Title: Proteome of the Tasmanian devil DFT2 tumour cell line JV in culture (1 to 298 of 7469)

Devil Facial Tumour 2 (DFT2) is one of the two transmissible cancers now spreading through wild Tasmanian devil populations, and it is driven largely by PDGFRA signalling. JV is a second DFT2 cell line, derived from a different wild animal's tumour. This sample is whole-cell lysate from untreated cells.

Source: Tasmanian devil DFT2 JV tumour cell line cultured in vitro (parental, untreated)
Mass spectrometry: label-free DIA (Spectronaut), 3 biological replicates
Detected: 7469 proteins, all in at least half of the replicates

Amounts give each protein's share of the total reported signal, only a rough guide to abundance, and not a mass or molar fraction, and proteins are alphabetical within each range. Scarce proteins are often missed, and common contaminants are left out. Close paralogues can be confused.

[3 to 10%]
Gene,Protein name
LOC111719354,Histone H4
VIM,Vimentin

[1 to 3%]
Id,Protein name
A0A7N4PZ48,Histone H2B
ACTA2,"Actin alpha 2, smooth muscle"
ACTB,Actin beta
EEF1A1,Elongation factor 1-alpha
LOC100926570,H15 domain-containing protein
LOC100928381,Histone H2A
LOC116423422,Histone H2A/H2B/H3 domain-containing protein

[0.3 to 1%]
Gene name,Description
ANXA2,Annexin
ATP5F1B,ATP synthase subunit beta
CFL1,Cofilin 1
GAPDH,Glyceraldehyde-3-phosphate dehydrogenase
HNRNPA1,Heterogeneous nuclear ribonucleoprotein A1
HNRNPA2B1,Heterogeneous nuclear ribonucleoproteins A2/B1
HSP90AB1,Heat shock protein 90 alpha family class B member 1
HSP90B1,Heat shock protein 90 beta family member 1
HSPA8,Heat shock protein family A (Hsp70) member 8
LOC100924827,phosphopyruvate hydratase
LOC100928641,H15 domain-containing protein
LOC100931606,Small ribosomal subunit protein uS13
NES,IF rod domain-containing protein
PKM,Pyruvate kinase
PPIA,Peptidyl-prolyl cis-trans isomerase
PRDX1,Thioredoxin domain-containing protein
RDX,Radixin
TUBA1A,Tubulin alpha chain
TUBB,Tubulin beta class I
TUBB2B,Tubulin beta chain
UBA52,Ubiquitin-ribosomal protein eL40 fusion protein
YWHAZ,Tyrosine 3-monooxygenase/tryptophan 5-monooxygenase activation protein zeta

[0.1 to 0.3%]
Gene name,Description
A0A7N4NLZ8,60S ribosomal protein L18a
ACTBL2,Actin beta like 2
ACTN1,Actinin alpha 1
ACTN4,Actinin alpha 4
ADAR,Adenosine deaminase RNA specific
AHNAK,AHNAK nucleoprotein
ALDOA,Fructose-bisphosphate aldolase
ALDOC,Fructose-bisphosphate aldolase
ANXA1,Annexin
ANXA5,Annexin
ANXA6,Annexin
ATP5F1A,ATP synthase subunit alpha
CALR,Calreticulin
CCT3,T-complex protein 1 subunit gamma
CCT8,T-complex protein 1 subunit theta
CIRBP,Cold-inducible RNA-binding protein
CRABP1,Cellular retinoic acid binding protein 1
DDOST,Dolichyl-diphosphooligosaccharide--protein glycosyltransferase 48 kDa subunit
DDX39B,RNA helicase
DES,Desmin
DPYSL2,Amidohydrolase-related domain-containing protein
DPYSL3,Amidohydrolase-related domain-containing protein
DPYSL5,Dihydropyrimidinase like 5
DSTN,"Destrin, actin depolymerizing factor"
EEF1D,Eukaryotic translation elongation factor 1 delta
EEF1G,Elongation factor 1-gamma
EEF2,Eukaryotic translation elongation factor 2
EIF4A1,ATP-dependent RNA helicase
EIF4A2,ATP-dependent RNA helicase
EIF5A,Eukaryotic translation initiation factor 5A
FABP7,Cytosolic fatty-acid binding proteins domain-containing protein
FAU,Ubiquitin-like domain-containing protein
FUS,FUS RNA binding protein
G3W270,ATP synthase subunit alpha
GAPDHS,Glyceraldehyde 3-phosphate dehydrogenase NAD(P) binding domain-containing protein
GPI,Glucose-6-phosphate isomerase
H2AZ1,Histone H2A
HMGB1,HMG box domain-containing protein
HNRNPAB,Heterogeneous nuclear ribonucleoprotein A/B
HNRNPK,Heterogeneous nuclear ribonucleoprotein K
HNRNPU,Heterogeneous nuclear ribonucleoprotein U
HSP90AA1,Heat shock protein 90 alpha family class A member 1
HSPA5,78 kDa glucose-regulated protein
HSPE1,"10 kDa heat shock protein, mitochondrial"
ITGB1,Integrin beta
LDHA,L-lactate dehydrogenase
LMNA,Lamin A/C
LMNB2,Lamin B2
LOC100914101,40S ribosomal protein S25
LOC100916523,GTP-binding nuclear protein Ran
LOC100919292,RRM domain-containing protein
LOC100923802,Galectin
LOC100928003,Thioredoxin domain-containing protein
LOC100930325,Large ribosomal subunit protein eL6
LOC100934627,H15 domain-containing protein
LOC105750365,Nucleoside diphosphate kinase
MDH1,Malate dehydrogenase
MDH2,Malate dehydrogenase
MIF,Macrophage migration inhibitory factor
MSN,FERM domain-containing protein
MYH7,Myosin heavy chain 7
MYH9,Myosin heavy chain 9
MYL12A,Myosin light chain 12A
MYL6,EF-hand domain-containing protein
NCL,RRM domain-containing protein
P4HB,Protein disulfide-isomerase
PABPC1,Polyadenylate-binding protein
PCBP2,K Homology domain-containing protein
PDIA3,Protein disulfide-isomerase
PDIA6,Protein disulfide-isomerase A6
PGAM1,Phosphoglycerate mutase
PGK1,Phosphoglycerate kinase
PHB1,Prohibitin
PHGDH,D-3-phosphoglycerate dehydrogenase
PPIB,Peptidyl-prolyl cis-trans isomerase
PPIF,Peptidyl-prolyl cis-trans isomerase
PRDX6,Peroxiredoxin-6
RAB8A,"RAB8A, member RAS oncogene family"
RACK1,Small ribosomal subunit protein RACK1
RHOA,Ras homolog family member A
RPL12,Large ribosomal subunit protein uL11
RPL13,60S ribosomal protein L13
RPL14,Large ribosomal subunit protein eL14
RPL26,Ribosomal protein L26
RPL27A,Large ribosomal subunit protein uL15
RPL4,Large ribosomal subunit protein uL4
RPL7A,60S ribosomal protein L7a
RPLP2,Large ribosomal subunit protein P2
RPS10,Ribosomal protein S10
RPS12,40S ribosomal protein S12
RPS13,Small ribosomal subunit protein uS15
RPS15A,Small ribosomal subunit protein uS8
RPS16,Ribosomal protein S16
RPS2,Small ribosomal subunit protein uS5
RPS20,Small ribosomal subunit protein uS10
RPS28,Small ribosomal subunit protein eS28
RPS3,Small ribosomal subunit protein uS3
RPS3A,Small ribosomal subunit protein eS1
RPS7,40S ribosomal protein S7
RPS8,40S ribosomal protein S8
RPS9,Small ribosomal subunit protein uS4
RPSA,Small ribosomal subunit protein uS2
S100A11,Protein S100
SBF1,SET binding factor 1
SERPINH1,Serpin H1
SHMT2,Serine hydroxymethyltransferase
SLC25A3,Solute carrier family 25 member 3
SLC25A6,ADP/ATP translocase
SOD1,Superoxide dismutase
SYNCRIP,Synaptotagmin binding cytoplasmic RNA interacting protein
TAGLN2,Transgelin
TPI1,Triosephosphate isomerase
TPM4,Tropomyosin 4
TUBA1C,Tubulin alpha chain
TUBB3,Tubulin beta chain
TUBB4B,Tubulin beta chain
UBA1,E1 ubiquitin-activating enzyme
VAT1,Vesicle amine transport 1
YWHAE,14-3-3 domain-containing protein
ZDHHC1,Palmitoyltransferase

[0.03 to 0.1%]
Gene,Protein name
AARS,Alanine--tRNA ligase
ACO2,"Aconitate hydratase, mitochondrial"
AKR1A1,Aldo-keto reductase family 1 member A1
ANP32A,Acidic leucine-rich nuclear phosphoprotein 32 family member
ARF4,ADP-ribosylation factor
ARHGDIA,Rho GDP dissociation inhibitor alpha
ARPC4,Actin-related protein 2/3 complex subunit 4
ATP1A1,Sodium/potassium-transporting ATPase subunit alpha
ATP5F1C,ATP synthase subunit gamma
ATP5PB,ATP synthase subunit b
CANX,Calnexin
CAPG,"Capping actin protein, gelsolin like"
CAPZA1,F-actin-capping protein subunit alpha
CCT2,T-complex protein 1 subunit beta
CCT4,T-complex protein 1 subunit delta
CCT7,T-complex protein 1 subunit eta
CHD6,DNA helicase
CKAP5,Cytoskeleton associated protein 5
CKB,creatine kinase
CLTC,Clathrin heavy chain
CLTCL1,Clathrin heavy chain
COPA,Coatomer subunit alpha
CORO1C,Coronin
COTL1,Coactosin like F-actin binding protein 1
CRIP1,LIM zinc-binding domain-containing protein
CRMP1,Collapsin response mediator protein 1
CYB5R3,cytochrome-b5 reductase
DARS1,"Aspartate--tRNA ligase, cytoplasmic"
DDX17,RNA helicase
DDX3X,RNA helicase
EEF1B2,Elongation factor 1-beta
EFTUD2,116 kDa U5 small nuclear ribonucleoprotein component
EIF2S1,Eukaryotic translation initiation factor 2 subunit 1
EIF4A3,RNA helicase
FLNA,Calponin-homology (CH) domain-containing protein
FLNC,Filamin C
GANAB,Glucosidase II alpha subunit
GDI2,Rab GDP dissociation inhibitor
GLUD1,glutamate dehydrogenase
GNAI1,G protein subunit alpha i1
GNB2,G protein subunit beta 2
GOT1,Aspartate aminotransferase
GOT2,Aspartate aminotransferase
GPNMB,Glycoprotein nmb
GSN,Gelsolin
HMGB2,High mobility group box 2
HNRNPA3,Heterogeneous nuclear ribonucleoprotein A3
HNRNPC,Heterogeneous nuclear ribonucleoprotein C
HNRNPDL,RRM domain-containing protein
HNRNPH3,Heterogeneous nuclear ribonucleoprotein H3
HNRNPM,Heterogeneous nuclear ribonucleoprotein M
HSPA2,Heat shock protein family A (Hsp70) member 2
HSPA9,"Stress-70 protein, mitochondrial"
HSPD1,"60 kDa heat shock protein, mitochondrial"
IGF2R,Insulin like growth factor 2 receptor
ITGA6,Integrin subunit alpha 6
KHSRP,KH-type splicing regulatory protein
LAMP1,Lysosomal associated membrane protein 1
LAP3,Cytosol aminopeptidase
LOC100914215,Histone H2A
LOC100915652,Small ribosomal subunit protein uS12
LOC100916735,Chaperonin containing TCP1 subunit 6B
LOC100918000,Large ribosomal subunit protein uL22
LOC100918187,Eukaryotic translation initiation factor 3 subunit C
LOC100919227,Ubiquinol-cytochrome c reductase core protein 1
LOC100920562,Tubulin alpha chain
LOC100926602,Ribosomal protein lateral stalk subunit P1
LOC100928280,40S ribosomal protein S4
LOC100931075,IF rod domain-containing protein
LOC100932434,Large ribosomal subunit protein eL30
LOC100934901,RRM domain-containing protein
LOC116420404,Ribosomal protein L10e/L16 domain-containing protein
LRRC59,Leucine rich repeat containing 59
MAP4,Microtubule-associated protein
MAPK1,mitogen-activated protein kinase
MARCKS,Myristoylated alanine rich protein kinase C substrate
NDUFS1,"NADH-ubiquinone oxidoreductase 75 kDa subunit, mitochondrial"
NONO,Non-POU domain containing octamer binding
NPM1,Nucleophosmin
OAT,Ornithine aminotransferase
PARK7,protein deglycase
PDHA1,Pyruvate dehydrogenase E1 component subunit alpha
PDIA4,Protein disulfide-isomerase A4
PEBP1,Phosphatidylethanolamine binding protein 1
PFKFB2,"6-phosphofructo-2-kinase/fructose-2,6-biphosphatase 2"
PGD,"6-phosphogluconate dehydrogenase, decarboxylating"
PHB2,Prohibitin
PLCH2,Phosphoinositide phospholipase C
PLEC,Plectin
PPP2R1A,Protein phosphatase 2 scaffold subunit Aalpha
PRDX3,Peroxiredoxin 3
PRKCSH,Glucosidase 2 subunit beta
PSAT1,Phosphoserine aminotransferase
PSMC3,"Proteasome 26S subunit, ATPase 3"
PTGES3,Prostaglandin E synthase 3
QKI,KH domain-containing RNA-binding protein QKI
RAB7A,"RAB7A, member RAS oncogene family"
RAC1,Rac family small GTPase 1
RAP1B,small monomeric GTPase
RPL10A,Ribosomal protein
RPL11,Large ribosomal subunit protein uL5
RPL13A,Large ribosomal subunit protein uL13
RPL15,Ribosomal protein L15
RPL18,Large ribosomal subunit protein uL15/eL18 domain-containing protein
RPL19,Ribosomal protein L19
RPL23,Large ribosomal subunit protein uL14
RPL24,Ribosomal protein L24
RPL3,Ribosomal protein L3
RPL31,Large ribosomal subunit protein eL31
RPL35,Large ribosomal subunit protein uL29
RPL36,60S ribosomal protein L36
RPL38,Large ribosomal subunit protein eL38
RPL7,Ribosomal protein L7
RPL8,Large ribosomal subunit protein uL2
RPL9,Large ribosomal subunit protein uL6
RPLP0,60S acidic ribosomal protein P0
RPN1,Dolichyl-diphosphooligosaccharide--protein glycosyltransferase subunit 1
RPN2,Dolichyl-diphosphooligosaccharide--protein glycosyltransferase subunit 2
RPS14,Ribosomal protein S14
RPS19,Ribosomal protein S19
RPS24,40S ribosomal protein S24
RPS5,Small ribosomal subunit protein uS7 domain-containing protein
S100A10,Protein S100-A10
SEC61B,Protein transport protein Sec61 subunit beta
SEPTIN7,Septin
SET,SET nuclear proto-oncogene
SFPQ,RRM domain-containing protein
SFXN1,Sidoreflexin
SNRPD3,Small nuclear ribonucleoprotein Sm D3
SRSF3,Serine and arginine rich splicing factor 3
SRSF7,Serine and arginine rich splicing factor 7
STIP1,Stress induced phosphoprotein 1
SUB1,Activated RNA polymerase II transcriptional coactivator p15
SUMO2,Ubiquitin-like domain-containing protein
TCP1,T-complex protein 1 subunit alpha
TENM1,Teneurin transmembrane protein 1
TLN1,Talin 1
TPM3,Tropomyosin 3
TUBB2A,Tubulin beta chain
TUBB6,Tubulin beta chain
U2AF2,Splicing factor U2AF subunit
UBE2N,Ubiquitin conjugating enzyme E2 N
VCL,Vinculin
VCP,Transitional endoplasmic reticulum ATPase
VDAC1,Voltage dependent anion channel 1
VDAC2,Uncharacterized protein
YWHAQ,14-3-3 protein theta

The most abundant proteins are histones, vimentin, actins, tubulins and glycolytic enzymes, the usual profile of a proliferating cultured line. Nestin and beta-III tubulin are also prominent.